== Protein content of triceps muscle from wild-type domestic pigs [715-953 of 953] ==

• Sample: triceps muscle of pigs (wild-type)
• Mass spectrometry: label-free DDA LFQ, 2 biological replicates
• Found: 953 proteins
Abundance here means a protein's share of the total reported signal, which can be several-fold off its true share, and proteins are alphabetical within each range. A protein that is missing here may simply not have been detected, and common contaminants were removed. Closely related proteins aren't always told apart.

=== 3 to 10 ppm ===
• ACP1 Low molecular weight phosphotyrosine protein phosphatase
• ARL6IP5 PRA1 family protein 3
• CAV3 Caveolin-3
• DCTN2 Dynactin subunit 2
• DDOST Dolichyl-diphosphooligosaccharide--protein glycosyltransferase 48 kDa subunit
• DDX39B Spliceosome RNA helicase DDX39B
• DSTN Destrin
• GLUD1 Glutamate dehydrogenase 1, mitochondrial
• IMPA1 Inositol monophosphatase 1
• MT-ND4 NADH-ubiquinone oxidoreductase chain 4
• MT-ND5 NADH-ubiquinone oxidoreductase chain 5
• MTX2 Metaxin-2
• NAMPT Nicotinamide phosphoribosyltransferase
• NAXE NAD(P)H-hydrate epimerase
• NP_001032810.1 cathepsin D precursor
• NP_001038025.1 serine/threonine-protein phosphatase PP1-gamma catalytic subunit
• NP_001072139.1 ubiquitin-conjugating enzyme E2 K
• NP_001098771.1 COP9 signalosome complex subunit 2
• NP_001106151.1 transketolase
• NP_001106165.1 heterogeneous nuclear ribonucleoprotein A/B
• NP_001107759.1 beta-sarcoglycan
• NP_001123430.1 antithrombin-III precursor
• NP_001131100.1 growth factor receptor-bound protein 2
• NP_001137188.1 dual specificity mitogen-activated protein kinase kinase 1
• NP_001137594.1 alpha-sarcoglycan precursor
• NP_001138398.2 proteasome subunit beta type-6
• NP_001161112.1 asparagine synthetase
• NP_001172109.1 prefoldin subunit 6
• NP_001182307.1 valine--tRNA ligase
• NP_001185852.2 chloride intracellular channel protein 5
• NP_001230406.1 26S proteasome non-ATPase regulatory subunit 2
• NP_001230423.1 UPF0568 protein C14orf166 homolog
• NP_001230424.1 cytoplasmic dynein 1 intermediate chain 2
• NP_001230502.1 protein FAM162A
• NP_001230751.1 aflatoxin B1 aldehyde reductase member 2
• NP_001230831.1 protein phosphatase 1 regulatory subunit 7
• NP_001231078.1 COP9 signalosome complex subunit 3
• NP_001231189.1 arginine--tRNA ligase, cytoplasmic
• NP_001231278.1 eukaryotic translation initiation factor 1A, Y-linked
• NP_001231288.1 tripartite motif-containing protein 54
• NP_001231300.1 peptidyl-prolyl cis-trans isomerase NIMA-interacting 1
• NP_001231313.1 alpha-soluble NSF attachment protein
• NP_001231318.1 saccharopine dehydrogenase-like oxidoreductase
• NP_001231762.1 alcohol dehydrogenase class-3
• NP_001231793.1 mitochondrial pyruvate carrier 1
• NP_001231864.1 transaldolase
• NP_001231927.1 transcription factor BTF3
• NP_001231937.1 26S protease regulatory subunit 7
• NP_001233132.1 ATP-dependent RNA helicase DDX3X
• NP_001239142.1 delta-1-pyrroline-5-carboxylate dehydrogenase, mitochondrial
• NP_001302707.1 PDZ and LIM domain protein 1
• NP_001335224.1 geranylgeranyl transferase type-2 subunit beta
• OXSR1 Serine/threonine-protein kinase OSR1
• PKIA cAMP-dependent protein kinase inhibitor alpha
• PLG Plasminogen
• PPP2R2A Serine/threonine-protein phosphatase 2A 55 kDa regulatory subunit B alpha isoform
• PRXL2B Prostamide/prostaglandin F synthase
• RPL21 Large ribosomal subunit protein eL21
• RPL34 Large ribosomal subunit protein eL34
• RPN2 Dolichyl-diphosphooligosaccharide--protein glycosyltransferase subunit 2
• RPS15 Small ribosomal subunit protein uS19
• RPS21 Small ribosomal subunit protein eS21
• SAR1A Small COPII coat GTPase SAR1A
• SDHC Succinate dehydrogenase cytochrome b560 subunit, mitochondrial
• XP_001924480.2 proteasome subunit beta type-5
• XP_001924678.3 hepatoma-derived growth factor isoform X2
• XP_001925937.3 26S proteasome non-ATPase regulatory subunit 1
• XP_001926739.2 ras-related protein Rab-2A
• XP_001926746.1 transmembrane emp24 domain-containing protein 10
• XP_001927122.3 adipocyte plasma membrane-associated protein
• XP_001927358.1 prefoldin subunit 2
• XP_001928111.1 14-3-3 protein eta
• XP_001928558.1 TIP41-like protein isoform X1
• XP_001928912.1 alpha-centractin
• XP_001929666.1 kelch-like protein 31
• XP_003122918.2 methylthioribulose-1-phosphate dehydratase
• XP_003123233.2 NADH dehydrogenase
• XP_003123394.3 methylthioribose-1-phosphate isomerase
• XP_003124275.1 26S proteasome non-ATPase regulatory subunit 13
• XP_003124496.1 coiled-coil-helix-coiled-coil-helix domain-containing protein 2
• XP_003125231.4 leucine-rich PPR motif-containing protein, mitochondrial
• XP_003126030.2 NADH-cytochrome b5 reductase 3-like
• XP_003128033.2 UPF0587 protein C1orf123 homolog
• XP_003132594.1 NADH dehydrogenase
• XP_003132745.1 60S ribosomal protein L24
• XP_003133809.1 COP9 signalosome complex subunit 8
• XP_003134854.3 glycine--tRNA ligase
• XP_003135104.1 NADH dehydrogenase
• XP_003354038.1 mitochondrial import inner membrane translocase subunit Tim13
• XP_003356657.1 protein CutA isoform X2
• XP_003357187.1 protein kinase C delta-binding protein
• XP_003357724.1 cysteine and glycine-rich protein 1
• XP_003480386.1 40S ribosomal protein S27-like
• XP_003482893.1 malignant T-cell-amplified sequence 1
• XP_003483187.1 glycerol-3-phosphate dehydrogenase 1-like protein
• XP_003483480.1 endoplasmic reticulum resident protein 29
• XP_005652622.1 prefoldin subunit 5
• XP_005652934.1 UV excision repair protein RAD23 homolog A isoform X2
• XP_005654787.1 cdc42-interacting protein 4 isoform X1
• XP_005656456.1 methylmalonate-semialdehyde dehydrogenase
• XP_005660847.1 UBX domain-containing protein 1
• XP_005663322.1 nestin
• XP_005668066.2 cytochrome b5 reductase 1 isoform X1
• XP_005671167.1 serine/threonine-protein phosphatase 2B catalytic subunit beta isoform isoform X6
• XP_013835687.2 very-long-chain (3R)-3-hydroxyacyl-CoA dehydratase 1
• XP_013836270.1 dual specificity mitogen-activated protein kinase kinase 6 isoform X1
• XP_013837221.1 twinfilin-2
• XP_013837334.2 leiomodin-3
• XP_013839642.1 26S proteasome non-ATPase regulatory subunit 14
• XP_013850523.2 alpha-aminoadipic semialdehyde dehydrogenase
• XP_013852265.1 microsomal glutathione S-transferase 3 isoform X1
• XP_013854004.1 EH domain-containing protein 2
• XP_020918398.1 cullin-5 isoform X2
• XP_020918573.1 histone-lysine N-methyltransferase 2A isoform X4
• XP_020919174.1 synaptophysin-like protein 1
• XP_020919791.1 GTP:AMP phosphotransferase AK3, mitochondrial isoform X2
• XP_020920488.1 ras suppressor protein 1 isoform X3
• XP_020921120.1 gamma-sarcoglycan isoform X8
• XP_020921358.1 talin-1 isoform X5
• XP_020922630.1 putative protein PTGES3L isoform X2
• XP_020923176.1 coronin-6
• XP_020923822.1 26S proteasome non-ATPase regulatory subunit 5
• XP_020924177.1 inter-alpha-trypsin inhibitor heavy chain H4 isoform X10
• XP_020924179.1 inhibitor of carbonic anhydrase isoform X1
• XP_020924181.1 transforming protein RhoA isoform X1
• XP_020924205.1 guanine nucleotide-binding protein G(i) subunit alpha-2 isoform X1
• XP_020924718.1 sarcolemmal membrane-associated protein isoform X41
• XP_020925096.1 ras-related protein Rab-7a isoform X2
• XP_020925744.1 protein phosphatase inhibitor 2
• XP_020926223.1 protein TFG isoform X4
• XP_020926787.1 surfeit locus protein 4
• XP_020926990.1 collagen alpha-6(VI) chain
• XP_020927854.1 nebulin-related-anchoring protein isoform X7
• XP_020929234.1 dihydropyrimidinase-related protein 2 isoform X2
• XP_020929528.1 golgin subfamily A member 3 isoform X2
• XP_020930861.1 mitogen-activated protein kinase kinase kinase MLT isoform X2
• XP_020931393.1 calcium-binding protein 39
• XP_020932267.1 activated RNA polymerase II transcriptional coactivator p15
• XP_020933972.1 ankyrin-1
• XP_020936002.1 ribosomal protein S6 kinase alpha-3 isoform X1
• XP_020936397.1 filamin-A isoform X10
• XP_020937324.1 eukaryotic translation initiation factor 5
• XP_020939350.1 very-long-chain enoyl-CoA reductase isoform X2
• XP_020940443.1 transforming growth factor-beta-induced protein ig-h3
• XP_020940527.1 proline-rich basic protein 1
• XP_020940680.1 calcium/calmodulin-dependent protein kinase type II subunit alpha isoform X9
• XP_020941233.1 actin-related protein 2/3 complex subunit 1B isoform X1
• XP_020941908.1 guanine nucleotide-binding protein G(I)/G(S)/G(T) subunit beta-2
• XP_020941922.1 mitochondrial fission 1 protein
• XP_020942451.1 60S ribosomal protein L3-like isoform X3
• XP_020945244.1 transgelin-2
• XP_020946138.1 alanine aminotransferase 1 isoform X4
• XP_020946420.1 rho-related GTP-binding protein RhoC isoform X1
• XP_020947616.1 methionine-R-sulfoxide reductase B3 isoform X2
• XP_020949263.1 quinone oxidoreductase isoform X1
• XP_020950538.1 40S ribosomal protein S9
• XP_020950699.1 isochorismatase domain-containing protein 2 isoform X1
• XP_020951476.1 tyrosine--tRNA ligase, cytoplasmic isoform X2
• XP_020951556.1 splicing factor, proline- and glutamine-rich isoform X1
• XP_020951918.1 dystrobrevin alpha isoform X14
• XP_020951997.1 uncharacterized protein LOC100157017 isoform X3
• XP_020952890.1 glyceraldehyde-3-phosphate dehydrogenase, testis-specific
• XP_020953078.1 NEDD8-conjugating enzyme Ubc12
• XP_020954121.1 chloride intracellular channel protein 1
• XP_020954198.1 muscular LMNA-interacting protein isoform X22
• XP_020954559.1 alpha-protein kinase 3
• XP_020954784.1 pyruvate kinase PKM isoform X8
• XP_020955357.1 echinoderm microtubule-associated protein-like 1 isoform X7
• XP_020957708.1 glucose-6-phosphate exchanger SLC37A4 isoform X6
• XP_020957784.1 fermitin family homolog 2 isoform X4
• XP_020957938.1 platelet glycoprotein 4 isoform X2

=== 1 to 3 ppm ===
• ANXA4 Annexin A4
• COPS6 COP9 signalosome complex subunit 6
• NP_001090990.2 membrane-associated progesterone receptor component 2
• NP_001093400.1 fatty acid synthase
• NP_001116620.1 probable aminopeptidase NPEPL1
• NP_001161893.1 endophilin-B1
• NP_001165456.1 guanine nucleotide-binding protein G(s) subunit alpha isoform g
• NP_001230399.1 RNA 3-terminal phosphate cyclase
• NP_001254763.1 protein disulfide-isomerase A4 precursor
• NP_999100.2 proteasome subunit beta type-8
• PLCD4 1-phosphatidylinositol 4,5-bisphosphate phosphodiesterase delta-4
• STAT5B/STAT5A Signal transducer and activator of transcription 5B
• XP_001927667.1 laforin isoform X1
• XP_001929053.1 putative acyl-coenzyme A thioesterase 6
• XP_001929068.2 dual specificity phosphatase DUPD1
• XP_003123385.1 phenylalanine--tRNA ligase alpha subunit isoform X2
• XP_003129218.4 ATP-binding cassette sub-family E member 1 isoform X2
• XP_003129361.1 methionine aminopeptidase 1
• XP_003135228.1 peptidyl-prolyl cis-trans isomerase NIMA-interacting 4
• XP_003355612.1 serine-threonine kinase receptor-associated protein
• XP_003356663.1 mitogen-activated protein kinase 14 isoform X2
• XP_003359993.1 alpha-1-syntrophin
• XP_003481932.1 basal cell adhesion molecule isoform X1
• XP_005652655.1 COP9 signalosome complex subunit 7a
• XP_005653124.1 5-AMP-activated protein kinase subunit beta-2 isoform X1
• XP_005653330.2 xaa-Pro dipeptidase
• XP_005654813.1 glucosidase 2 subunit beta isoform X1
• XP_005660570.2 serine/threonine-protein phosphatase 2A activator isoform X2
• XP_005663867.1 thiosulfate sulfurtransferase isoform X2
• XP_005664641.1 26S proteasome non-ATPase regulatory subunit 8
• XP_005666247.1 protein transport protein Sec23A
• XP_005670258.1 N-alpha-acetyltransferase 50 isoform X1
• XP_005673325.1 cytosolic 5-nucleotidase 3A isoform X3
• XP_013833856.2 serpin A3-5
• XP_013834519.2 importin-7 isoform X1
• XP_013848407.1 testis-expressed protein 9 isoform X2
• XP_020920809.1 phosphoserine aminotransferase
• XP_020921548.1 tripeptidyl-peptidase 2 isoform X7
• XP_020922027.1 monocarboxylate transporter 4
• XP_020922473.1 microtubule-associated protein tau isoform X16
• XP_020922559.1 protein LSM12 homolog
• XP_020924419.1 dystroglycan
• XP_020925900.1 myosin light chain kinase, smooth muscle isoform X6
• XP_020926311.1 glutamine--tRNA ligase
• XP_020926319.1 laminin subunit beta-2
• XP_020930478.1 phenylalanine--tRNA ligase beta subunit isoform X1
• XP_020931150.1 leucine-rich repeat flightless-interacting protein 1 isoform X23
• XP_020938496.1 EH domain-binding protein 1-like protein 1 isoform X3
• XP_020940134.1 tubulin-specific chaperone A
• XP_020940420.1 S-phase kinase-associated protein 1
• XP_020942919.1 beta-centractin
• XP_020943040.1 homeobox protein EMX1
• XP_020943143.1 exportin-1 isoform X1
• XP_020943678.1 mitogen-activated protein kinase 3
• XP_020943699.1 eukaryotic translation initiation factor 3 subunit C
• XP_020943881.1 spectrin beta chain, non-erythrocytic 1 isoform X1
• XP_020944274.1 protein FAM49B isoform X1
• XP_020945576.1 carbonic anhydrase 14 isoform X3
• XP_020947344.1
• XP_020949450.1 alanine--tRNA ligase, cytoplasmic
• XP_020950674.1 60S ribosomal protein L28 isoform X1
• XP_020950929.1 vesicle-associated membrane protein 3
• XP_020951579.1 proteasome subunit beta type-2
• XP_020951657.1 adenylyl cyclase-associated protein 1 isoform X1
• XP_020951826.1 small nuclear ribonucleoprotein Sm D1 isoform X2

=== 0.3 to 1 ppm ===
• XP_020932186.1 delta-sarcoglycan isoform X1
• XP_020944224.1 protein S100-A16 isoform X1
• XP_020945117.1 DDB1- and CUL4-associated factor 6 isoform X9